## Effect of alternative oxidase expression on the proteome of COX6B1-knockout human HEK293 cells

Loss of COX6B1 in HEK293 cells blocks the late steps of cytochrome c oxidase (complex IV) assembly, and the cells also lose complex I. Alternative oxidase from Aspergillus nidulans was stably expressed to reroute electrons from ubiquinol directly to oxygen, bypassing complexes III and IV. Whole-cell proteomes of knockout cells with and without the enzyme were compared by label-free mass spectrometry.

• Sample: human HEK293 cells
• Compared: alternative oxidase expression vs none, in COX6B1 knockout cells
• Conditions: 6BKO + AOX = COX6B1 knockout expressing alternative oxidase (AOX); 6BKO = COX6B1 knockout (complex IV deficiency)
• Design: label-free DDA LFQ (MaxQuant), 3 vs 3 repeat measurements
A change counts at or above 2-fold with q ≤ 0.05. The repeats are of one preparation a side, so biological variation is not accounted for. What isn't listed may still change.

Of 5762 proteins compared, 63 were higher and 10 lower in “6BKO + AOX” than in “6BKO”.

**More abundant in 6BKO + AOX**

| Gene | Protein id | Protein | Fold | Replicates agreeing |
| --- | --- | --- | --- | --- |
| MT-CO2 | P00403 | Cytochrome c oxidase subunit 2 | 55-fold | 3/3 |
| TMEM59 | Q9BXS4 | Transmembrane protein 59 | 8.2-fold | 3/3 |
| NDUFA7 | O95182 | NADH dehydrogenase [ubiquinone] 1 alpha subcomplex subunit 7 | 7.6-fold | 3/3 |
| NDUFB9 | Q9Y6M9 | NADH dehydrogenase [ubiquinone] 1 beta subcomplex subunit 9 | 7.5-fold | 3/3 |
| COX6C | P09669 | Cytochrome c oxidase subunit 6C | 6.9-fold | 2/2 |
| NDUFB8 | O95169 | NADH dehydrogenase [ubiquinone] 1 beta subcomplex subunit 8, mitochondrial | 6.4-fold | 3/3 |
| EDIL3 | O43854 | EGF-like repeat and discoidin I-like domain-containing protein 3 | 5.4-fold | 3/3 |
| TAX1BP1 | Q86VP1 | Tax1-binding protein 1 | 5.3-fold | 3/3 |
| NDUFA12 | Q9UI09 | NADH dehydrogenase [ubiquinone] 1 alpha subcomplex subunit 12 | 4.9-fold | 3/3 |
| NDUFB7 | P17568 | NADH dehydrogenase [ubiquinone] 1 beta subcomplex subunit 7 | 4.8-fold | 3/3 |
| NDUFA2 | O43678 | NADH dehydrogenase [ubiquinone] 1 alpha subcomplex subunit 2 | 4.4-fold | 3/3 |
| NDUFS6 | O75380 | NADH dehydrogenase [ubiquinone] iron-sulfur protein 6, mitochondrial | 4.4-fold | 3/3 |
| TTYH3 | Q9C0H2 | Protein tweety homolog 3 | 4.3-fold | 3/3 |
| BMPR2 | Q13873 | Bone morphogenetic protein receptor type-2 | 4.3-fold | 2/2 |
| NDUFS4 | O43181 | NADH dehydrogenase [ubiquinone] iron-sulfur protein 4, mitochondrial | 4.2-fold | 3/3 |
| MFGE8 | Q08431 | Lactadherin | 4.1-fold | 3/3 |
| IFITM3 | Q01628 | Interferon-induced transmembrane protein 3 | 4-fold | 3/3 |
| NDUFV1 | P49821 | NADH dehydrogenase [ubiquinone] flavoprotein 1, mitochondrial | 4-fold | 3/3 |
| NDUFS1 | P28331 | NADH-ubiquinone oxidoreductase 75 kDa subunit, mitochondrial | 3.9-fold | 3/3 |
| SPINT2 | O43291 | Kunitz-type protease inhibitor 2 | 3.8-fold | 3/3 |
| SCARB1 | Q8WTV0 | Scavenger receptor class B member 1 | 3.8-fold | 3/3 |
| ETFDH | Q16134 | Electron transfer flavoprotein-ubiquinone oxidoreductase, mitochondrial | 3.8-fold | 3/3 |
| NDUFS5 | O43920 | NADH dehydrogenase [ubiquinone] iron-sulfur protein 5 | 3.5-fold | 3/3 |
| CALCOCO2 | Q13137 | Calcium-binding and coiled-coil domain-containing protein 2 | 3.3-fold | 3/3 |
| HLA-DPA1 | P20036 | HLA class II histocompatibility antigen, DP alpha 1 chain | 3.3-fold | 3/3 |
| COX7C | P15954 | Cytochrome c oxidase subunit 7C, mitochondrial | 3.2-fold | 3/3 |
| COX5B | P10606 | Cytochrome c oxidase subunit 5B, mitochondrial | 3.2-fold | 3/3 |
| NEU1 | Q99519 | Sialidase-1 | 3.1-fold | 3/3 |
| GPNMB | Q14956 | Transmembrane glycoprotein NMB | 3.1-fold | 3/3 |
| MT-ND4 | P03905 | NADH-ubiquinone oxidoreductase chain 4 | 3-fold | 3/3 |
| MT-ND1 | P03886 | NADH-ubiquinone oxidoreductase chain 1 | 3-fold | 3/3 |
| NDUFC2/NDUFC2-KCTD14 | O95298 | NADH dehydrogenase [ubiquinone] 1 subunit C2 | 2.9-fold | 3/3 |
| TGOLN2 | O43493 | Trans-Golgi network integral membrane protein 2 | 2.8-fold | 3/3 |
| FADS1 | O60427 | Acyl-CoA (8-3)-desaturase | 2.8-fold | 3/3 |
| APLP2 | Q06481 | Amyloid beta precursor like protein 2 | 2.8-fold | 3/3 |
| CREG1 | O75629 | Protein CREG1 | 2.8-fold | 3/3 |
| NDUFV2 | P19404 | NADH dehydrogenase [ubiquinone] flavoprotein 2, mitochondrial | 2.8-fold | 3/3 |
| LIMD2 | Q9BT23 | LIM domain-containing protein 2 | 2.7-fold | 2/2 |
| QPRT | Q15274 | Nicotinate-nucleotide pyrophosphorylase [carboxylating] | 2.6-fold | 3/3 |
| SQOR | Q9Y6N5 | Sulfide:quinone oxidoreductase, mitochondrial | 2.5-fold | 3/3 |
| DLD | P09622 | Dihydrolipoyl dehydrogenase, mitochondrial | 2.5-fold | 3/3 |
| FTL | P02792 | Ferritin light chain | 2.5-fold | 3/3 |
| ERAL1 | O75616 | GTPase Era, mitochondrial | 2.4-fold | 3/3 |
| PAM | P19021 | Peptidyl-glycine alpha-amidating monooxygenase | 2.4-fold | 3/3 |
| NDUFB4 | O95168 | NADH dehydrogenase [ubiquinone] 1 beta subcomplex subunit 4 | 2.4-fold | 3/3 |
| RNF213 | Q63HN8 | E3 ubiquitin-protein ligase RNF213 | 2.4-fold | 3/3 |
| FTH1 | P02794 | Ferritin heavy chain | 2.4-fold | 3/3 |
| OCIAD2 | Q56VL3 | OCIA domain-containing protein 2 | 2.3-fold | 3/3 |
| HLA-C | P10321 | HLA class I histocompatibility antigen, C alpha chain | 2.3-fold | 3/3 |
| NDUFB5 | O43674 | NADH dehydrogenase [ubiquinone] 1 beta subcomplex subunit 5, mitochondrial | 2.3-fold | 3/3 |
| NDUFA13 | Q9P0J0 | NADH dehydrogenase [ubiquinone] 1 alpha subcomplex subunit 13 | 2.2-fold | 3/3 |
| LAMB2 | P55268 | Laminin subunit beta-2 | 2.2-fold | 3/3 |
| ATP6AP1 | Q15904 | V-type proton ATPase subunit S1 | 2.2-fold | 3/3 |
| NDUFA10 | O95299 | NADH dehydrogenase [ubiquinone] 1 alpha subcomplex subunit 10, mitochondrial | 2.2-fold | 3/3 |
| NAGLU | P54802 | Alpha-N-acetylglucosaminidase | 2.1-fold | 3/3 |
| CD63 | P08962 | CD63 antigen | 2.1-fold | 3/3 |
| PLD3 | Q8IV08 | 5'-3' exonuclease PLD3 | 2.1-fold | 3/3 |
| APP | P05067 | Amyloid-beta precursor protein | 2.1-fold | 3/3 |
| NUCB1 | Q02818 | Nucleobindin-1 | 2.1-fold | 3/3 |
| COX11 | Q9Y6N1 | Cytochrome c oxidase assembly protein COX11, mitochondrial | 2.1-fold | 3/3 |
| HLA-B | P01889 | HLA class I histocompatibility antigen, B alpha chain | 2-fold | 3/3 |
| GRN | P28799 | Progranulin | 2-fold | 3/3 |
| NDUFB10 | O96000 | NADH dehydrogenase [ubiquinone] 1 beta subcomplex subunit 10 | 2-fold | 3/3 |

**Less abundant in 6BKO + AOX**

| Gene | Accession | Description | Fold | Replicates agreeing |
| --- | --- | --- | --- | --- |
| KHDRBS3 | O75525 | KH domain-containing, RNA-binding, signal transduction-associated protein 3 | 11-fold | 2/2 |
| CCN1 | O00622 | CCN family member 1 | 6.2-fold | 3/3 |
| RNF169 | Q8NCN4 | E3 ubiquitin-protein ligase RNF169 | 2.8-fold | 3/3 |
| PHF23 | Q9BUL5 | PHD finger protein 23 | 2.7-fold | 2/2 |
| SLC7A5 | Q01650 | Large neutral amino acids transporter small subunit 1 | 2.5-fold | 3/3 |
| NDRG1 | Q92597 | Protein NDRG1 | 2.4-fold | 3/3 |
| ZNF787 | Q6DD87 | Zinc finger protein 787 | 2.2-fold | 3/3 |
| MRS2 | Q9HD23 | Magnesium transporter MRS2 homolog, mitochondrial | 2.2-fold | 3/3 |
| PYCR1 | P32322 | Pyrroline-5-carboxylate reductase 1, mitochondrial | 2.1-fold | 3/3 |
| SDHAF2 | Q9NX18 | Succinate dehydrogenase assembly factor 2, mitochondrial | 2-fold | 3/3 |

Complex I subunits (NDUFA7, NDUFB8, NDUFB9, NDUFS1, NDUFV1 and others) and the mitoribosome assembly factor ERAL1 rise with alternative oxidase. MT-CO2, COX6C, COX5B and COX7C also rise, although complex IV stays incomplete without COX6B1. A set of lysosomal and endosomal proteins such as GPNMB, NEU1 and PLD3 also goes up, and this, like decreases such as KHDRBS3, may partly reflect the separate selection of the transfected line. The three replicates per line are technical repeats of a single sample, so they do not capture biological variation.